# Lupus La protein (ssb) in Danio rerio [Q7ZTI0]

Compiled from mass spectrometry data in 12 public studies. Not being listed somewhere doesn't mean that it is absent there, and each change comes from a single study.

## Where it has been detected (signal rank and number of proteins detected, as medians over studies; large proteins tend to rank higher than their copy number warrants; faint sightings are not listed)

- PAC2 cells | rank 130 of 6400 (1 study)
- larval trunk | rank 410 of 5700 (1 study)
- embryo | rank 300 of 2700 (2 studies, 290 to 320)
- endothelial cells | rank 350 of 2000 (1 study)
- atrium | rank 870 of 5300 (1 study)
- eye | rank 680 of 2700 (1 study)
- ventricle | rank 1000 of 5000 (1 study)
- gut | rank 320 of 480 (1 study)
- liver | rank 1100 of 5200 (1 study)
- larva | rank 780 of 1300 (1 study)
- sperm | rank 1800 of 4700 (1 study)

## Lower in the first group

- day 28 (late stationary phase) vs day 4 (early exponential phase), in zebrafish PAC2 embryonic cell line cultured cells: 1.7x (n=3)
- day 18 (early stationary phase) vs day 7 (mid-exponential phase), in zebrafish PAC2 embryonic cell line cultured cells: 1.5x (n=3)

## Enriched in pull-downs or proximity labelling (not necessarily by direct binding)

- AHA-labeled (4 mM, 48 h) vs unlabeled control, in BONCAT (DBCO-agarose click) pull-downs from whole zebrafish larvae: 3.9x (n=3)